Protoporphyrinogen oxidase (Ppox), Drosophila melanogaster

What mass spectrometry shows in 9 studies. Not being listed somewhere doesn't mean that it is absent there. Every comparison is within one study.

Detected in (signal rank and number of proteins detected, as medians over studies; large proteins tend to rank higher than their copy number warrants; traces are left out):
testis: rank 1100 of 5700 (1 study)
whole body: rank 1300 of 4300 (2 studies, 1000 to 1600)
larva: rank 1800 of 5000 (1 study)
head: rank 2000 of 5800 (2 studies, 1600 to 2400)
flight muscle: rank 1300 of 2200 (1 study)
prepupa: rank 2300 of 6900 (1 study)
S2R+ cells: rank 1900 of 4200 (1 study)

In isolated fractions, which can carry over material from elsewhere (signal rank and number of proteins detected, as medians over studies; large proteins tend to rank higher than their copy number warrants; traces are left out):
S2 cells, lipid droplets: rank 1200 of 4100 (1 study)

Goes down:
salm knockdown vs wild type [indirect flight muscles of adult Drosophila melanogaster]: 3.3x (n=2)

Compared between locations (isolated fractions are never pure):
jump muscle vs flight muscle [Drosophila melanogaster]: 4.6x lower (n=2)